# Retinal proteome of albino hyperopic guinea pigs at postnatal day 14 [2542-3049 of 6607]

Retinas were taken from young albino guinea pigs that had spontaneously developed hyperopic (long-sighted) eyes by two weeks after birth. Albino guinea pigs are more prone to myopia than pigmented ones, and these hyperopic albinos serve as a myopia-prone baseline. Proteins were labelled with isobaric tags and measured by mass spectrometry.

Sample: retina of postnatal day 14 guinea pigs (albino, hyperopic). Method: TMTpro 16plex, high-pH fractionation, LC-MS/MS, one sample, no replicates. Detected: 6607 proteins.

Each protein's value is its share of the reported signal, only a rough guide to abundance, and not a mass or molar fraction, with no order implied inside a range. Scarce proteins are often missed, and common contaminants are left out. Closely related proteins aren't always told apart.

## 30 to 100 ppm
A0A286XCD2 – B-block_TFIIIC domain-containing protein
AADAT – Aminotran_1_2 domain-containing protein
ABCB7 – Uncharacterized protein
Abcf2 – Uncharacterized protein
ABCF3 – Uncharacterized protein
ABHD11 – AB hydrolase-1 domain-containing protein
ABI2 – Uncharacterized protein
ACADS – Uncharacterized protein
ACBD7 – ACB domain-containing protein
ACOT13 – 4HBT domain-containing protein
Acox1 – Acyl-coenzyme A oxidase
ACP1 – LMWPc domain-containing protein
ADAR – Uncharacterized protein
ADCY2 – Adenylate cyclase
ADPGK – Uncharacterized protein
AHCTF1 – Uncharacterized protein
ALCAM – Uncharacterized protein
ALDH16A1 – Aldehyde dehydrogenase family 16 member A1
Alg9 – Mannosyltransferase
ANXA11 – Annexin
AP3S1 – Clat_adaptor_s domain-containing protein
APOOL – MICOS complex subunit
AQP11 – Aquaporin
AQR – Uncharacterized protein
ARF6 – Uncharacterized protein
ARFGEF2 – SEC7 domain-containing protein
ARHGAP5 – Uncharacterized protein
ARID1B – ARID domain-containing protein
ARIH2 – RBR-type E3 ubiquitin transferase
Arl2 – Uncharacterized protein
ARL6IP5 – PRA1 family protein
ARMH3 – DUF1741 domain-containing protein
ARPC3 – Actin-related protein 2/3 complex subunit 3
ASAP1 – Uncharacterized protein
ATG4B – Cysteine protease
ATG7 – Ubiquitin-like modifier-activating enzyme ATG7
Atl2 – GB1/RHD3-type G domain-containing protein
ATOX1 – HMA domain-containing protein
ATP11A – Phospholipid-transporting ATPase
ATP1A2 – Sodium/potassium-transporting ATPase subunit alpha
ATP5B – ATP synthase subunit beta
ATP5F1D – ATP-synt_DE_N domain-containing protein
ATP5MD – ATP synthase membrane subunit k
Atp5me – Uncharacterized protein
ATP6V1F – V-type proton ATPase subunit F
ATP6V1G1 – V-type proton ATPase subunit G
ATP8A1 – Phospholipid-transporting ATPase
ATPase – ATP synthase subunit a
ATXN3 – Josephin domain-containing protein
BCAS2 – Uncharacterized protein
BCL2L13 – Uncharacterized protein
BIRC6 – Baculoviral IAP repeat containing 6
BMI1 – RING-type domain-containing protein
BNIP1 – Uncharacterized protein
BOLA1 – Uncharacterized protein
Bola2b – BolA family member 2
BRAF – Uncharacterized protein
BRI3BP – Uncharacterized protein
Btf3 – Transcription factor BTF3
C1orf35 – MMtag domain-containing protein
C1orf52 – Uncharacterized protein
C1QBP – Uncharacterized protein
C1QL2 – C1q domain-containing protein
C2orf49 – Uncharacterized protein
C9orf78 – Uncharacterized protein
CA8 – Alpha-carbonic anhydrase domain-containing protein
CAMKK1 – Protein kinase domain-containing protein
CARHSP1 – CSD_1 domain-containing protein
CARM1 – CARM1 domain-containing protein
CARNMT1 – N2227 domain-containing protein
CASC4 – Protein GOLM2
CAV1 – Caveolin
CCDC12 – Uncharacterized protein
CCDC25 – NFACT-R_1 domain-containing protein
CD2BP2 – GYF domain-containing protein
CDHR1 – Uncharacterized protein
CDK5RAP3 – Uncharacterized protein
CEP170B – FHA domain-containing protein
Cep41 – Rhodanese domain-containing protein
CETN3 – Uncharacterized protein
CGNL1 – Uncharacterized protein
CHCHD4 – CHCH domain-containing protein
CHD5 – Uncharacterized protein
CHMP2B – Uncharacterized protein
CHTOP – FoP_duplication domain-containing protein
CLIP2 – Uncharacterized protein
CLPB – ANK_REP_REGION domain-containing protein
CMBL – DLH domain-containing protein
CNNM4 – Uncharacterized protein
CNOT10 – Uncharacterized protein
CNOT3 – Uncharacterized protein
CNTNAP2 – Contactin associated protein like 2
COG3 – Uncharacterized protein
COMMD5 – COMM domain-containing protein
COPS7B – PCI domain-containing protein
COQ9 – COQ9 domain-containing protein
CORO1A – Coronin
CRB2 – Uncharacterized protein
CRBN – Uncharacterized protein
CRLF3 – Fibronectin type-III domain-containing protein
Cryba1 – Beta A3-crystallin
Crybb2 – BetaB2-crystallin
Crygb – GammaB-crystallin
Crygs – GammaS-crystallin
CSK – Tyrosine-protein kinase
Csnk1a1 – Protein kinase domain-containing protein
CSTF2 – RRM domain-containing protein
CWC15 – Uncharacterized protein
Cwc22 – MI domain-containing protein
Cwc27 – PPIase cyclophilin-type domain-containing protein
CXorf56 – STING ER exit protein
CYP20A1 – Uncharacterized protein
DAB2IP – Uncharacterized protein
DACH1 – Ski_Sno domain-containing protein
DAG1 – Peptidase S72 domain-containing protein
DAP3 – Uncharacterized protein
DARS2 – AA_TRNA_LIGASE_II domain-containing protein
DBR1 – DBR1 domain-containing protein
DCAF11 – WD_REPEATS_REGION domain-containing protein
Dcaf8 – WD_REPEATS_REGION domain-containing protein
DCTN5 – Uncharacterized protein
DENND5B – DENN domain containing 5B
DENR – Density-regulated protein
DERA – Uncharacterized protein
DLGAP1 – Uncharacterized protein
DNAL1 – Uncharacterized protein
DOCK7 – Dedicator of cytokinesis 7
DPP8 – Uncharacterized protein
DR1 – CBFD_NFYB_HMF domain-containing protein
DRG2 – OBG-type G domain-containing protein
EFL1 – Tr-type G domain-containing protein
EHMT2 – Uncharacterized protein
EIF2B1 – Uncharacterized protein
EIF2B2 – Uncharacterized protein
EIPR1 – WD_REPEATS_REGION domain-containing protein
ELFN1 – LRRCT domain-containing protein
ELMO2 – ELMO domain-containing protein
ELP1 – Elongator complex protein 1
EMC10 – Uncharacterized protein
EMC2 – TPR_REGION domain-containing protein
EMC7 – DUF2012 domain-containing protein
EMC8 – MPN domain-containing protein
ENAH – WH1 domain-containing protein
ENDOD1 – Uncharacterized protein
ENO3 – Uncharacterized protein
ENOPH1 – Enolase-phosphatase E1
EP300 – Uncharacterized protein
EPB41L5 – FERM domain-containing protein
EPN3 – ENTH domain-containing protein
ERAP1 – Aminopeptidase
ERBIN – PDZ domain-containing protein
ERC1 – FIP-RBD domain-containing protein
ESRRB – Uncharacterized protein
EXOC4 – Sec8_exocyst domain-containing protein
EXOC8 – PH domain-containing protein
EXOSC8 – Uncharacterized protein
FAM160B1 – Family with sequence similarity 160 member B1
Fam192a – Nefa_Nip30_N domain-containing protein
Fam234a – Uncharacterized protein
FAM45A – UDENN domain-containing protein
FARP2 – Uncharacterized protein
FHIT – HIT domain-containing protein
FIBP – Uncharacterized protein
Fip1l1 – Fip1 domain-containing protein
Fkbp1a – Peptidylprolyl isomerase
FLOT2 – PHB domain-containing protein
FMN1 – Formin 1
FRMD5 – FERM domain-containing protein
FRY – Uncharacterized protein
GAB1 – PH domain-containing protein
GABBR1 – G_PROTEIN_RECEP_F3_4 domain-containing protein
GABPA – Uncharacterized protein
GABRB2 – Uncharacterized protein
GAD1 – Uncharacterized protein
GATAD2B – GATA-type domain-containing protein
GBA2 – Non-lysosomal glucosylceramidase
GCAT – Aminotran_1_2 domain-containing protein
GFM1 – Elongation factor G, mitochondrial
GFPT1 – Uncharacterized protein
GFRA1 – GDNF family receptor alpha
GGA1 – Uncharacterized protein
Ggct – Uncharacterized protein
GGPS1 – Uncharacterized protein
GGT7 – Uncharacterized protein
GHITM – Uncharacterized protein
Gk – Uncharacterized protein
GMDS – NAD(P)-bd_dom domain-containing protein
GMPPB – NTP_transferase domain-containing protein
GNG3 – Guanine nucleotide-binding protein subunit gamma
GNPNAT1 – Glucosamine 6-phosphate N-acetyltransferase
Gopc – PDZ domain-containing protein
GPATCH8 – Uncharacterized protein
GPR158 – G_PROTEIN_RECEP_F3_4 domain-containing protein
GPRIN3 – GRIN_C domain-containing protein
GRIA3 – Uncharacterized protein
Gsk3a – Protein kinase domain-containing protein
GSTO1 – Uncharacterized protein
GSTZ1 – Uncharacterized protein
GTF2A2 – Transcription initiation factor IIA subunit 2
Gtf2e2 – Transcription initiation factor IIE subunit beta
GTF2F2 – General transcription factor IIF subunit 2
GULP1 – PID domain-containing protein
H0UZ42 – CEP170 C-terminal domain-containing protein
H0VEH1 – NIPSNAP domain-containing protein
H0VH09 – HIV-1 Tat specific factor 1
H0VZC1 – UBIQUITIN_CONJUGAT_2 domain-containing protein
H0W3L7 – Adaptin_N domain-containing protein
HACE1 – Uncharacterized protein
HECTD1 – HECT domain E3 ubiquitin protein ligase 1
HEXB – Uncharacterized protein
HINT1 – Histidine triad nucleotide binding protein 1
HINT2 – HIT domain-containing protein
HIP1 – Uncharacterized protein
HIST1H1A – H15 domain-containing protein
HMBS – Uncharacterized protein
HMGCS1 – 3-hydroxy-3-methylglutaryl coenzyme A synthase
Hs2st1 – Uncharacterized protein
HYI – Putative hydroxypyruvate isomerase
IAH1 – SGNH_hydro domain-containing protein
IKBIP – Uncharacterized protein
IMPAD1 – Golgi-resident adenosine 3',5'-bisphosphate 3'-phosphatase
INPP4A – Uncharacterized protein
INPP5K – IPPc domain-containing protein
IRGQ – IRG-type G domain-containing protein
ISOC2 – Isochorismatase domain-containing protein
IST1 – Uncharacterized protein
Isy1 – Uncharacterized protein
ITPR1 – Uncharacterized protein
JPT2 – Uncharacterized protein
KAT7 – Histone acetyltransferase
KCNAB2 – Aldo_ket_red domain-containing protein
KCNV2 – Uncharacterized protein
KDM2A – Uncharacterized protein
KDSR – Uncharacterized protein
KHDRBS2 – KH RNA binding domain containing, signal transduction associated 2
KIAA1191 – Uncharacterized protein
KIDINS220 – ANK_REP_REGION domain-containing protein
KIF1B – Uncharacterized protein
KPNA1 – Importin subunit alpha
LAMP2 – Uncharacterized protein
LAMTOR2 – Robl_LC7 domain-containing protein
LEMD2 – LEM domain-containing protein
LIN7B – Protein lin-7 homolog
LMBRD2 – Uncharacterized protein
LOC100713242 – zf-Tim10_DDP domain-containing protein
LOC100717315 – glutathione transferase
LOC100718656 – CAP-ZIP_m domain-containing protein
LOC100722727 – NIPSNAP domain-containing protein
LOC100725517 – Myotubularin phosphatase domain-containing protein
LOC100727246 – Arpin
LOC100727500 – Protein kinase domain-containing protein
LOC100731229 – RNA polymerase I and III subunit D
LPCAT2 – Uncharacterized protein
LPCAT3 – Uncharacterized protein
LRRFIP2 – Uncharacterized protein
LSM2 – U6 snRNA-associated Sm-like protein LSm2
Lsm4 – U6 snRNA-associated Sm-like protein LSm4
M6PR – Uncharacterized protein
Map2k2 – Protein kinase domain-containing protein
MAPKAPK2 – Protein kinase domain-containing protein
MBOAT7 – Uncharacterized protein
MCU – MCU domain-containing protein
MED20 – Mediator of RNA polymerase II transcription subunit 20
MEN1 – Uncharacterized protein
METTL3 – Uncharacterized protein
METTL7A – Methyltransferase like 7A
MFGE8 – Uncharacterized protein
MINDY3 – DUF4205 domain-containing protein
MIOS – zinc_ribbon_16 domain-containing protein
MLF2 – Uncharacterized protein
MLYCD – Uncharacterized protein
Morf4l1 – MRG domain-containing protein
MRPL12 – Uncharacterized protein
MRPS27 – Uncharacterized protein
MRPS9 – Uncharacterized protein
MTHFR – Methylenetetrahydrofolate reductase
MTMR3 – Uncharacterized protein
MTX3 – Uncharacterized protein
Mycbp – Uncharacterized protein
NADH5 – NADH-ubiquinone oxidoreductase chain 5
NADK2 – NAD kinase 2, mitochondrial
NAE1 – Uncharacterized protein
NAGA – Alpha-galactosidase
NAGK – BcrAD_BadFG domain-containing protein
NARS2 – AA_TRNA_LIGASE_II domain-containing protein
Ncs1 – Uncharacterized protein
NDRG3 – Uncharacterized protein
NDRG4 – Uncharacterized protein
Ndufa11 – Uncharacterized protein
NDUFAF4 – Uncharacterized protein
NDUFB4 – Uncharacterized protein
NDUFC1 – Uncharacterized protein
NDUFS5 – Uncharacterized protein
Ndufv3 – Uncharacterized protein
NEK9 – Protein kinase domain-containing protein
NELFB – Uncharacterized protein
NFU1 – Nfu_N domain-containing protein
NFYC – CBFD_NFYB_HMF domain-containing protein
NLN – Peptidase_M3 domain-containing protein
NMT2 – Glycylpeptide N-tetradecanoyltransferase
NOL4L – Uncharacterized protein
NPRL2 – Uncharacterized protein
NSDHL – 3Beta_HSD domain-containing protein
NT5DC1 – 5'-nucleotidase domain containing 1
NTPCR – AAA domain-containing protein
NUBP1 – Cytosolic Fe-S cluster assembly factor NUBP1
NUDCD2 – CS domain-containing protein
NUDT2 – Nudix hydrolase domain-containing protein
NUDT3 – Nudix hydrolase domain-containing protein
NUDT9 – Nudix hydrolase domain-containing protein
NUMB – PID domain-containing protein
NUP188 – Uncharacterized protein
NUP54 – Nucleoporin 54
NUP88 – Uncharacterized protein
NXN – Thioredoxin domain-containing protein
OCRL – Rho-GAP domain-containing protein
OPA3 – Uncharacterized protein
OTX2 – Homeobox domain-containing protein
OXSR1 – Protein kinase domain-containing protein
PAFAH1B2 – SGNH_hydro domain-containing protein
PAG1 – Uncharacterized protein
PAM16 – Uncharacterized protein
PAPOLA – Poly(A) polymerase alpha
PARS2 – AA_TRNA_LIGASE_II domain-containing protein
PCDH1 – Uncharacterized protein
PCF11 – CID domain-containing protein
PDCD4 – Uncharacterized protein
Pde4a – Phosphodiesterase
PDE6D – Retinal rod rhodopsin-sensitive cGMP 3',5'-cyclic phosphodiesterase subunit delta
PDPK1 – Protein kinase domain-containing protein
PDPR – Uncharacterized protein
PHIP – Uncharacterized protein
Phyhd1 – Uncharacterized protein
PI4K2A – PI3K/PI4K domain-containing protein
PIP4K2C – PIPK domain-containing protein
PLEKHO2 – PH domain-containing protein
PLPBP – Pyridoxal phosphate homeostasis protein
Plpp3 – acidPPc domain-containing protein
PML – Uncharacterized protein
PMPCB – Uncharacterized protein
PNKP – FHA_2 domain-containing protein
POFUT1 – Uncharacterized protein
POLB – DNA polymerase
POLR2C – RPOLD domain-containing protein
POLR2E – Uncharacterized protein
POLR2I – DNA-directed RNA polymerase subunit
PPA2 – Uncharacterized protein
PPAT – Amidophosphoribosyltransferase
PPCS – Uncharacterized protein
PPIE – Peptidyl-prolyl cis-trans isomerase E
PPM1H – PPM-type phosphatase domain-containing protein
PPP1R10 – Uncharacterized protein
PPP4C – Serine/threonine-protein phosphatase
PPP4R2 – Uncharacterized protein
PRKAR1B – Uncharacterized protein
PRKG1 – cGMP-dependent protein kinase
prnp – Major prion protein
PRPSAP1 – Pribosyltran_N domain-containing protein
PRRC1 – NTPase_I-T domain-containing protein
PSME2 – Uncharacterized protein
PTEN – Phosphatidylinositol 3,4,5-trisphosphate 3-phosphatase and dual-specificity protein phosphatase PTEN
PTK7 – Uncharacterized protein
PTRHD1 – Uncharacterized protein
PUM1 – PUM-HD domain-containing protein
Q5TYM3 – Decay-accelerating factor (GDab-SEC)
Qrich1 – DUF3504 domain-containing protein
RAB12 – Uncharacterized protein
RAB32 – RAB32, member RAS oncogene family
RALGAPB – Rap-GAP domain-containing protein
Ramac – Uncharacterized protein
Rapgef2 – Uncharacterized protein
RAPGEF4 – Uncharacterized protein
RASA2 – Uncharacterized protein
RBBP7 – WD_REPEATS_REGION domain-containing protein
RBM28 – Uncharacterized protein
RBM42 – RRM domain-containing protein
Rgs20 – RGS domain-containing protein
RIC8A – Uncharacterized protein
RNF214 – RING-type domain-containing protein
RPAP3 – TPR_REGION domain-containing protein
Rpe – Ribulose-phosphate 3-epimerase
RPL22 – Uncharacterized protein
RPL35 – Uncharacterized protein
Rpl36 – 60S ribosomal protein L36
RPP30 – Uncharacterized protein
RPS15 – Uncharacterized protein
RRAS – Uncharacterized protein
RSBN1L – Uncharacterized protein
RSRC2 – SMAP domain-containing protein
S100B – Protein S100
SAAL1 – Uncharacterized protein
SAP30BP – Uncharacterized protein
Sars2 – AA_TRNA_LIGASE_II domain-containing protein
SCAF11 – RING-type domain-containing protein
Scaf8 – Uncharacterized protein
SCAMP3 – Secretory carrier-associated membrane protein
SCARB2 – Uncharacterized protein
SCG2 – Secretogranin II
SCYL1 – Protein kinase domain-containing protein
SEL1L – Fibronectin type-II domain-containing protein
Selenoh – Uncharacterized protein
SENP7 – ULP_PROTEASE domain-containing protein
SERPINB8 – SERPIN domain-containing protein
SF3B4 – Uncharacterized protein
Sirpa – Ig-like domain-containing protein
SLC12A2 – Solute carrier family 12 member 2
SLC24A1 – Solute carrier family 24 member 1
SLC39A7 – Uncharacterized protein
SLC4A10 – Anion exchange protein
SLC6A9 – Transporter
SLC7A14 – AA_permease_C domain-containing protein
SMAD2 – Mothers against decapentaplegic homolog
SNCA – Alpha-synuclein
SNRPC – U1 small nuclear ribonucleoprotein C
SNTB2 – Uncharacterized protein
SNX9 – Sorting nexin
SPARC – Kazal-like domain-containing protein
SPCS2 – Uncharacterized protein
SPOCK2 – Uncharacterized protein
SRBD1 – S1 motif domain-containing protein
SREK1 – Splicing regulatory glutamic acid and lysine rich protein 1
SRI – Uncharacterized protein
SRM – PABS domain-containing protein
SRP9 – Signal recognition particle 9 kDa protein
SSR1 – Uncharacterized protein
SSSCA1 – Zinc ribbon domain containing 2
STAM2 – Uncharacterized protein
STAT3 – Signal transducer and activator of transcription
STAU1 – Uncharacterized protein
STRIP1 – Uncharacterized protein
STRN4 – WD_REPEATS_REGION domain-containing protein
STX1A – t-SNARE coiled-coil homology domain-containing protein
STXBP5 – V-SNARE coiled-coil homology domain-containing protein
Sumo1 – Small ubiquitin-related modifier
SUPV3L1 – Helicase C-terminal domain-containing protein
SYNRG – Synergin gamma
TAOK1 – Protein kinase domain-containing protein
TAOK2 – Protein kinase domain-containing protein
TATDN1 – Uncharacterized protein
TBC1D17 – Rab-GAP TBC domain-containing protein
Tbl1x – Uncharacterized protein
TCAF1 – Peptidase M60 domain-containing protein
TFCP2 – Uncharacterized protein
Tgoln2 – Uncharacterized protein
THNSL2 – Uncharacterized protein
THOC3 – Uncharacterized protein
THOC7 – Uncharacterized protein
Thy-1 – Thy-1 protein
TIMM10 – zf-Tim10_DDP domain-containing protein
TLK2 – Protein kinase domain-containing protein
TMA16 – Uncharacterized protein
TMED8 – GOLD domain-containing protein
TMEM11 – Uncharacterized protein
TMEM263 – Uncharacterized protein
TMEM97 – Transmembrane protein 97
TNRC6B – Uncharacterized protein
TOM1 – Uncharacterized protein
Tomm40 – Uncharacterized protein
TOR1AIP1 – Uncharacterized protein
TP53RK – Protein kinase domain-containing protein
TPD52L1 – Uncharacterized protein
TPM4 – Uncharacterized protein
TRAPPC1 – Uncharacterized protein
TRAPPC10 – Foie-gras_1 domain-containing protein
TRAPPC5 – Trafficking protein particle complex subunit 5
TRIM2 – Uncharacterized protein
TRMT1L – C2H2-type domain-containing protein
TSFM – Elongation factor Ts, mitochondrial
TSN – Uncharacterized protein
TTC38 – Uncharacterized protein
TUBB4A – Tubulin beta chain
TUBGCP2 – Gamma-tubulin complex component
TUBGCP3 – Gamma-tubulin complex component
TXNL4A – Thioredoxin-like protein
UBE2D1 – UBIQUITIN_CONJUGAT_2 domain-containing protein
Ube2l3 – UBIQUITIN_CONJUGAT_2 domain-containing protein
UBE2Q1 – UBIQUITIN_CONJUGAT_2 domain-containing protein
Ubr7 – UBR-type domain-containing protein
UBXN1 – Uncharacterized protein
USE1 – Uncharacterized protein
USP19 – Uncharacterized protein
VEZF1 – Uncharacterized protein
Vhl – Uncharacterized protein
VIPAS39 – Vps16_C domain-containing protein
VIRMA – Vir like m6A methyltransferase associated
VPS18 – Pep3_Vps18 domain-containing protein
VPS25 – Uncharacterized protein
VPS29 – Vacuolar protein sorting-associated protein 29
Vps33a – Uncharacterized protein
Vps33b – Uncharacterized protein
VPS35L – Uncharacterized protein
VSNL1 – Uncharacterized protein
WASL – Uncharacterized protein
WDFY3 – Uncharacterized protein
WNK1 – WNK lysine deficient protein kinase 1
XDH – Uncharacterized protein
YBX3 – CSD_1 domain-containing protein
ZC3H7B – Uncharacterized protein
ZC3HC1 – Uncharacterized protein
Zcchc17 – Uncharacterized protein
Zfp91 – Uncharacterized protein
ZMYND11 – Uncharacterized protein
ZNF185 – LIM zinc-binding domain-containing protein
ZNF609 – C2H2-type domain-containing protein
ZNF706 – 4F5 domain-containing protein
ZNF787 – Uncharacterized protein
ZNF830 – U1-type domain-containing protein
ZZEF1 – Uncharacterized protein